Acyl-CoA-binding protein (DBI) in Homo sapiens [P07108] (entries 1 to 281 of 1127)

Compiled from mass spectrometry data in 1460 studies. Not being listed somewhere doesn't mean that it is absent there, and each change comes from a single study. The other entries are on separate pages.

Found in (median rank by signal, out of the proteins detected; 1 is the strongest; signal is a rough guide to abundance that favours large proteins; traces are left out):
- double-positive cells [no. 30 of 5800 (1 study)]
- neurons [no. 36 of 5800 (1 study)]
- LGG275 astrocytoma cells [no. 40 of 5300 (1 study)]
- HCC1937 cells [no. 38 of 4100 (1 study)]
- colorectal cancer organoids [no. 49 of 6200 (3 studies, 20 to 630)]
- mature monocyte-derived dendritic cells (Homo sapiens with human herpesvirus 1) [no. 40 of 3800 (1 study)]
- telencephalic organoids [no. 56 of 5900 (1 study)]
- monocyte-derived mature dendritic cells (Homo sapiens with Human alphaherpesvirus 1) [no. 46 of 3900 (1 study)]
- Huh-7 Lunet cells [no. 39 of 2700 (1 study)]
- OPM-2 cells [no. 76 of 8100 (1 study)]
- monocyte-derived mature dendritic cells (Homo sapiens with Human alphaherpesvirus 2) [no. 57 of 3900 (1 study)]
- THP-1 cells (Homo sapiens with Mycobacterium marinum) [no. 51 of 3100 (1 study)]
- epidermis of skin equivalent [no. 63 of 3700 (1 study)]
- stem cell-derived islets [no. 74 of 4700 (1 study)]
- monocyte-derived mature dendritic cells [no. 69 of 3900 (1 study)]
- A549-ACE2 cells (Homo sapiens with Severe acute respiratory syndrome-related coronavirus) [no. 88 of 5700 (1 study)]
- SU-DIPGXIII cells [no. 60 of 2600 (1 study)]
- HMy2.C1R cells [no. 110 of 7700 (1 study)]
- melanoma tumor [no. 68 of 2700 (1 study)]
- microglia [no. 110 of 7200 (1 study)]
- mature monocyte-derived dendritic cells (Homo sapiens with human herpesvirus 2) [no. 89 of 3800 (1 study)]
- mature monocyte-derived dendritic cells [no. 100 of 3800 (1 study)]
- iPSC-derived dopaminergic neurons [no. 160 of 8800 (1 study)]
- dental pulp [no. 53 of 870 (1 study)]
- BeWo b30 cells [no. 120 of 4000 (1 study)]
- OV81.2 cells [no. 160 of 7200 (1 study)]
- patient-derived glioblastoma cells [no. 120 of 4100 (1 study)]
- cultured adipocytes [no. 150 of 6000 (1 study)]
- uterine fluid [no. 94 of 2400 (1 study)]
- BT40 cells [no. 130 of 4600 (1 study)]
- diffuse intrinsic pontine glioma cells [no. 100 of 2600 (1 study)]
- skeletal muscle interstitial fluid [no. 39 of 380 (1 study)]
- HGEK-16 gingival keratinocytes (Homo sapiens with Aggregatibacter aphrophilus with Aggregatibacter actinomycetemcomitans) [no. 120 of 3300 (1 study)]
- LM3 cells [no. 150 of 5300 (1 study)]
- high-grade glioma [no. 130 of 3500 (2 studies, 100 to 150)]
- endothelial colony forming cells [no. 200 of 8300 (1 study)]
- lymphoma cell lines [no. 210 of 9100 (1 study)]
- sweat [no. 69 of 920 (2 studies, 66 to 72)]
- tonsil [no. 160 of 5000 (1 study)]
- LNCaP AI cells [no. 190 of 6700 (1 study)]
- HGEK-16 gingival keratinocytes (Homo sapiens with Aggregatibacter aphrophilus) [no. 140 of 3300 (1 study)]
- circulating osteoprogenitor cells [no. 130 of 2900 (1 study)]
- liver endothelial cells [no. 220 of 8400 (1 study)]
- glioblastoma tumor [no. 140 of 3100 (1 study)]
- Ewing sarcoma cells [no. 210 of 7300 (1 study)]
- interventricular septum [no. 180 of 5400 (1 study)]
- cerebellar cortex [no. 98 of 1500 (1 study)]
- EBC-1 cells [no. 180 of 5000 (2 studies, 120 to 240)]
- hESC-derived organoids [no. 220 of 7200 (1 study)]
- iPSC-derived retinal pigment epithelium [no. 230 of 7600 (1 study)]
- type 1 skeletal muscle fibers [no. 120 of 1900 (1 study)]
- lung endothelial cells [no. 250 of 8500 (1 study)]
- pericytes (Homo sapiens with Human immunodeficiency virus 1 with Severe acute respiratory syndrome coronavirus 2) [no. 220 of 6500 (1 study)]
- HGEK-16 gingival keratinocytes (Homo sapiens with Aggregatibacter actinomycetemcomitans) [no. 160 of 3300 (1 study)]
- HGEK-16 gingival keratinocytes [no. 150 of 3100 (1 study)]
- cardiac endothelial cells [no. 260 of 8400 (1 study)]
- QH cells [no. 170 of 3500 (1 study)]
- blood outgrowth endothelial cells [no. 260 of 8300 (1 study)]
- colon cancer cells [no. 230 of 6100 (1 study)]
- dermal interstitial fluid [no. 100 of 1300 (1 study)]
- head and neck squamous cell carcinoma tumor [no. 280 of 9200 (1 study)]
- glioblastoma primary cells [no. 160 of 3200 (1 study)]
- HFFF-TERT fibroblasts (Homo sapiens with human cytomegalovirus) [no. 220 of 5800 (1 study)]
- dorsolateral prefrontal cortex [no. 160 of 2800 (1 study)]
- Huh7 cells (Homo sapiens with Poliovirus) [no. 140 of 1800 (1 study)]
- kidney endothelial cells [no. 300 of 8500 (1 study)]
- NT2 cells [no. 250 of 6100 (2 studies, 140 to 360)]
- left atrium [no. 240 of 5300 (1 study)]
- LP-1 cells [no. 290 of 8100 (1 study)]
- ACH-3P cells [no. 170 of 2600 (1 study)]
- hippocampus [no. 210 of 4100 (3 studies, 55 to 230)]
- jejunal mucosa [no. 260 of 6400 (1 study)]
- medulloblastoma [no. 290 of 7700 (2 studies, 220 to 360)]
- SK-BR-3 cells [no. 250 of 5600 (3 studies, 40 to 3000)]
- neural progenitor cells [no. 250 of 5700 (5 studies, 55 to 1100)]
- PeTa cells [no. 200 of 3700 (1 study)]
- white matter [no. 170 of 2600 (5 studies, 110 to 610)]
- MM.1S cells [no. 250 of 5600 (8 studies, middle half 52 to 550)]
- WaGa cells (Homo sapiens with Merkel cell polyomavirus) [no. 220 of 4200 (1 study)]
- adipose tissue mast cells [no. 180 of 3000 (1 study)]
- tumor interstitial fluid [no. 130 of 1400 (2 studies)]
- right atrial appendage [no. 210 of 3900 (1 study)]
- brain endothelial cells [no. 320 of 8500 (1 study)]
- subcutaneous adipose tissue [no. 160 of 2200 (3 studies, 150 to 740)]
- skin mast cells [no. 190 of 2900 (1 study)]
- H1975 cells [no. 200 of 3000 (1 study)]
- jejunal enterocytes [no. 280 of 6200 (1 study)]
- H1688 cells [no. 170 of 2200 (1 study)]
- skin-derived mast cells [no. 240 of 4100 (1 study)]
- left ventricle [no. 260 of 5000 (5 studies, 110 to 930)]
- ocular surface [no. 150 of 1600 (1 study)]
- MDA-MB-415 cells [no. 240 of 4000 (1 study)]
- stratum corneum [no. 230 of 3500 (1 study)]
- buccal epithelial cells [no. 81 of 440 (1 study)]
- cerebral cortex [no. 290 of 5500 (5 studies, 210 to 2500)]
- bone marrow mesenchymal progenitor cells [no. 230 of 3500 (1 study)]
- pericytes (Homo sapiens with Severe acute respiratory syndrome coronavirus 2) [no. 320 of 6500 (1 study)]
- 143B cells [no. 270 of 4500 (1 study)]
- vagina (microbial community with Homo sapiens) [no. 91 of 520 (1 study)]
- GP2d cells [no. 310 of 6200 (1 study)]
- regulatory T cells [no. 220 of 3100 (1 study)]
- U-87 MG cells [no. 340 of 7400 (3 studies, 160 to 710)]
- iPSC-derived myoblasts [no. 300 of 5700 (1 study)]
- Caco-2 cells [no. 270 of 4500 (7 studies, 160 to 1000)]
- CD8+ T cells [no. 210 of 2600 (3 studies, 200 to 1400)]
- C3A cells [no. 240 of 3400 (1 study)]
- MD55A3 cells [no. 360 of 7700 (1 study)]
- right atrium [no. 290 of 5200 (2 studies, 230 to 350)]
- type 2 skeletal muscle fibers [no. 180 of 1900 (1 study)]
- iPSC-derived cardiomyocyte differentiation culture [no. 270 of 4400 (1 study)]
- medulloblastoma tumor [no. 380 of 8300 (1 study)]
- gingiva [no. 160 of 1400 (1 study)]
- organotypic epidermis [no. 350 of 6700 (1 study)]
- air-liquid interface bronchial epithelial cultures (Homo sapiens with Rhinovirus C) [no. 190 of 1900 (1 study)]
- adipocytes [no. 270 of 3700 (2 studies, 170 to 360)]
- aortic valve [no. 270 of 3800 (1 study)]
- hepatocyte spheroids [no. 250 of 3200 (3 studies, 120 to 320)]
- skin [no. 240 of 2900 (13 studies, middle half 160 to 380)]
- bone marrow leukemic blasts [no. 200 of 2200 (1 study)]
- JHOC-5 cells [no. 370 of 6900 (2 studies, 350 to 380)]
- hepatocytes [no. 270 of 3500 (7 studies, 41 to 960)]
- Huh7 cells (Homo sapiens with Zika virus) [no. 190 of 1800 (1 study)]
- Huh7 xenograft tumor (Homo sapiens with Mus musculus) [no. 300 of 4400 (1 study)]
- muscle-tendon tissue [no. 250 of 3000 (1 study)]
- jejunal enteroids [no. 370 of 6700 (1 study)]
- ileum [no. 270 of 3500 (1 study)]
- cardiac organoids [no. 330 of 5200 (2 studies, 210 to 450)]
- bronchial epithelial cells (Homo sapiens with Severe acute respiratory syndrome-related coronavirus) [no. 340 of 5400 (1 study)]
- endometrial stromal cells [no. 160 of 1300 (1 study)]
- memory T cells [no. 350 of 5500 (1 study)]
- Merkel cell carcinoma xenograft tumor (Homo sapiens with Mus musculus) [no. 480 of 11000 (1 study)]
- chronic lymphocytic leukemia cells [no. 290 of 3800 (3 studies, 240 to 1200)]
- thymus [no. 260 of 3100 (1 study)]
- differentiated neural progenitor cells [no. 360 of 5900 (1 study)]
- iPSC-derived midbrain dopaminergic neurons [no. 390 of 6800 (2 studies, 370 to 420)]
- kidney perfusate [no. 86 of 310 (1 study)]
- blood [no. 150 of 950 (1 study)]
- conventional CD4+ T cells [no. 270 of 3000 (1 study)]
- brain [no. 300 of 3800 (5 studies, 59 to 700)]
- frontal lobe [no. 270 of 3000 (1 study)]
- colon goblet cells [no. 410 of 6800 (1 study)]
- OMM2.5 cells [no. 290 of 3400 (1 study)]
- WM239A cells [no. 420 of 7200 (1 study)]
- aortic endothelial cells [no. 390 of 6100 (2 studies, 250 to 540)]
- thyroid gland [no. 320 of 4000 (3 studies, 140 to 760)]
- CD3+ T cells [no. 280 of 3100 (1 study)]
- THP-1 macrophages [no. 290 of 3200 (11 studies, middle half 160 to 620)]
- H1299 cells [no. 430 of 7300 (3 studies, 390 to 1400)]
- SeAx cells [no. 300 of 3500 (1 study)]
- MV4-11 cells [no. 410 of 6300 (6 studies, 160 to 1100)]
- MFM223 and MDA-MB-231 cells [no. 430 of 6900 (1 study)]
- neural retina [no. 150 of 810 (1 study)]
- HEL cells [no. 380 of 5500 (1 study)]
- NB4 cells [no. 360 of 4900 (2 studies, 92 to 640)]
- OVCAR-3 cells [no. 450 of 7300 (3 studies, 180 to 1400)]
- glioblastoma [no. 310 of 3600 (7 studies, 70 to 2200)]
- KGN cells [no. 340 of 4100 (3 studies, 190 to 430)]
- H1944 cells [no. 270 of 2700 (1 study)]
- umbilical cord blood [no. 250 of 2200 (1 study)]
- LS180 cells [no. 550 of 11000 (1 study)]
- differentiated SH-SY5Y cells [no. 190 of 1300 (1 study)]
- femoral artery [no. 320 of 3600 (1 study)]
- KMS-34 cells [no. 360 of 4700 (1 study)]
- bronchial epithelial cells (Homo sapiens with Severe acute respiratory syndrome coronavirus 2) [no. 390 of 5400 (1 study)]
- leukemic stem/progenitor cells [no. 470 of 7800 (1 study)]
- OVCAR-8 cells [no. 430 of 6300 (2 studies, 140 to 720)]
- Huh7 cells (Homo sapiens with Dengue virus) [no. 230 of 1800 (1 study)]
- bronchial epithelial cells [no. 330 of 3700 (3 studies, 320 to 520)]
- semen [no. 150 of 720 (1 study)]
- GAMG cells [no. 470 of 7000 (2 studies, 440 to 490)]
- iPSC-derived macrophages [no. 410 of 5300 (3 studies, 130 to 500)]
- saliva [no. 140 of 640 (14 studies, middle half 100 to 270)]
- Mono-Mac-6 cells [no. 440 of 6000 (1 study)]
- monocyte-derived macrophages [no. 370 of 4300 (9 studies, middle half 150 to 510)]
- CaOV3 cells [no. 410 of 5000 (1 study)]
- alveolar type 2 epithelial cells [no. 290 of 2600 (1 study)]
- A549-ACE2 cells (Homo sapiens with Severe acute respiratory syndrome coronavirus 2) [no. 430 of 5400 (2 studies, 99 to 750)]
- umbilical vein endothelial cells [no. 420 of 5400 (5 studies, 230 to 1100)]
- HPAF-II cells [no. 340 of 3400 (2 studies, 300 to 380)]
- SW1990 cells [no. 490 of 7000 (1 study)]
- naive T cells [no. 430 of 5400 (1 study)]
- H460 cells [no. 400 of 4800 (2 studies, 300 to 500)]
- ML-2 cells [no. 450 of 5800 (1 study)]
- pancreatic ductal adenocarcinoma xenograft (Homo sapiens with Mus musculus) [no. 320 of 2800 (1 study)]
- pancreatic cancer cell lines [no. 360 of 3500 (1 study)]
- thyroid [no. 260 of 1900 (1 study)]
- liver spheroids [no. 370 of 3700 (2 studies, 120 to 620)]
- 3D intestinal model [no. 200 of 1100 (1 study)]
- bronchoalveolar lavage fluid (Homo sapiens with Severe acute respiratory syndrome coronavirus 2) [no. 160 of 720 (1 study)]
- breast lobules [no. 180 of 900 (1 study)]
- NBL-S cells [no. 380 of 3900 (1 study)]
- IMR-32 cells [no. 350 of 3200 (1 study)]
- HFF-1 cells (Homo sapiens with Monkeypox virus) [no. 340 of 3000 (1 study)]
- SK-MEL-2 cells [no. 520 of 6600 (1 study)]
- THP-1 cells [no. 440 of 4800 (17 studies, middle half 250 to 2700)]
- foreskin fibroblasts [no. 350 of 3000 (3 studies, 200 to 2400)]
- A549-ACE2 cells [no. 470 of 5400 (2 studies, 98 to 840)]
- tear fluid [no. 330 of 2700 (6 studies, 120 to 870)]
- MCF7 cells [no. 430 of 4400 (34 studies, middle half 170 to 960)]
- Ramos cells [no. 440 of 4500 (5 studies, 67 to 510)]
- NLF cells [no. 390 of 3600 (1 study)]
- SNU-475 cells [no. 210 of 1000 (1 study)]
- medulla oblongata [no. 350 of 2900 (1 study)]
- bone marrow plasma cells [no. 460 of 4900 (2 studies, 430 to 500)]
- carotid artery [no. 310 of 2200 (1 study)]
- melanoma [no. 570 of 7300 (3 studies, 400 to 2200)]
- articular chondrocytes [no. 420 of 4000 (2 studies, 400 to 440)]
- intestinal organoid monolayers (Homo sapiens with microbial community) [no. 530 of 6300 (1 study)]
- gastric cancer cell lines [no. 580 of 7500 (1 study)]
- U1 cells (Homo sapiens with Human immunodeficiency virus 1) [no. 540 of 6400 (1 study)]
- visceral adipose tissue [no. 320 of 2300 (3 studies, 140 to 740)]
- Caco-2 cells (Homo sapiens with Severe acute respiratory syndrome coronavirus 2) [no. 480 of 5100 (4 studies, 360 to 1200)]
- DLD-1 cells [no. 440 of 4200 (6 studies, 120 to 1600)]
- dermal fibroblasts [no. 520 of 5700 (8 studies, middle half 290 to 1400)]
- PC-3 cells [no. 570 of 6900 (7 studies, 250 to 1600)]
- granulosa cells [no. 440 of 4000 (4 studies, 300 to 670)]
- teratoma [no. 400 of 3400 (1 study)]
- lung [no. 430 of 3900 (8 studies, middle half 180 to 540)]
- cervical squamous cell carcinoma cells [no. 550 of 6300 (1 study)]
- monocytes [no. 380 of 3000 (3 studies, 190 to 1800)]
- C1R cells [no. 330 of 2200 (1 study)]
- OVSAHO cells [no. 490 of 5000 (1 study)]
- SW480 and SW620 cells [no. 420 of 3700 (1 study)]
- peripheral nerve [no. 150 of 450 (1 study)]
- CD4+ T cells [no. 620 of 7700 (3 studies, 330 to 1900)]
- CD8+ CAR-T cells [no. 560 of 6400 (1 study)]
- Flp-In 293 cells [no. 620 of 7700 (1 study)]
- iPSC-derived microglia [no. 490 of 4800 (4 studies, 38 to 1100)]
- nasal epithelium ALI culture [no. 460 of 4300 (1 study)]
- Jurkat cells [no. 550 of 5900 (18 studies, middle half 280 to 900)]
- nasal epithelium ALI culture (Homo sapiens with Severe acute respiratory syndrome coronavirus 2) [no. 470 of 4300 (1 study)]
- U-937 cells [no. 500 of 4900 (7 studies, 61 to 1200)]
- pancreatic islets [no. 490 of 4700 (3 studies, 100 to 1800)]
- 2-cell embryo [no. 560 of 6100 (1 study)]
- bronchoalveolar lavage fluid [no. 270 of 1400 (4 studies, 160 to 1900)]
- low-grade serous ovarian carcinoma cell lines [no. 530 of 5500 (1 study)]
- kidney cortex [no. 400 of 3100 (3 studies, 370 to 1600)]
- WM-266-4 cells [no. 360 of 2500 (1 study)]
- hair shaft [no. 150 of 440 (2 studies, 140 to 170)]
- RPMI-8226 cells [no. 510 of 4900 (3 studies, 160 to 970)]
- MDA-MB-436 cells [no. 300 of 1600 (1 study)]
- IGROV1 cells [no. 530 of 5200 (1 study)]
- liver [no. 510 of 4700 (20 studies, middle half 200 to 960)]
- substantia nigra [no. 420 of 3200 (4 studies, 220 to 1700)]
- A1847 cells [no. 490 of 4400 (1 study)]
- HPNE cells [no. 520 of 4900 (1 study)]
- HCC827 cells [no. 500 of 4500 (2 studies, 430 to 570)]
- vestibular schwannoma [no. 170 of 530 (1 study)]
- HepG2 cells [no. 580 of 5800 (21 studies, middle half 230 to 1800)]
- U2OS cells [no. 580 of 5900 (16 studies, middle half 380 to 880)]
- MOLM-13 cells [no. 530 of 4800 (4 studies, 280 to 680)]
- breast [no. 390 of 2600 (5 studies, 280 to 1500)]
- lung microvascular endothelial cells [no. 510 of 4600 (1 study)]
- OE33 cells [no. 520 of 4600 (2 studies, 95 to 940)]
- brainstem [no. 480 of 4000 (1 study)]
- coronary artery smooth muscle cells [no. 460 of 3600 (2 studies, 390 to 530)]
- Huh7 cells [no. 640 of 6900 (13 studies, middle half 290 to 1100)]
- small intestine epithelium [no. 230 of 890 (1 study)]
- N/TERT keratinocytes [no. 530 of 4700 (1 study)]
- adipose-derived stem cells [no. 430 of 3100 (1 study)]
- anus [no. 390 of 2600 (1 study)]
- lentoid bodies [no. 720 of 8700 (1 study)]
- CD4+ CAR-T cells [no. 550 of 5100 (1 study)]
- skeletal muscle fibers [no. 360 of 2200 (7 studies, 290 to 740)]
- A549 cells [no. 620 of 6200 (25 studies, middle half 390 to 1500)]
- 451Lu cells [no. 490 of 4000 (1 study)]
- leukocytes [no. 230 of 880 (1 study)]
- SK-N-BE(2) cells [no. 640 of 6600 (2 studies, 410 to 870)]
- OCI-AML5 cells [no. 610 of 5900 (1 study)]
- HFF-1 cells [no. 540 of 4700 (4 studies, 310 to 1100)]
- dental pulp stem cells [no. 530 of 4400 (1 study)]
- iPSC-derived cardiomyocytes [no. 620 of 6000 (5 studies, 370 to 1100)]
- keratinocytes [no. 500 of 4000 (5 studies, 110 to 2500)]
- OCI-AML2 cells [no. 580 of 5200 (2 studies, 470 to 690)]
- lymph node [no. 360 of 2000 (1 study)]
- mobilized peripheral blood CD34+ cells [no. 730 of 8300 (1 study)]
- brown adipocytes [no. 450 of 3100 (1 study)]
- amygdala [no. 340 of 1700 (1 study)]
- infrarenal aorta [no. 390 of 2300 (1 study)]
- motor cortex [no. 450 of 3000 (1 study)]
- MM6 cells [no. 640 of 5900 (1 study)]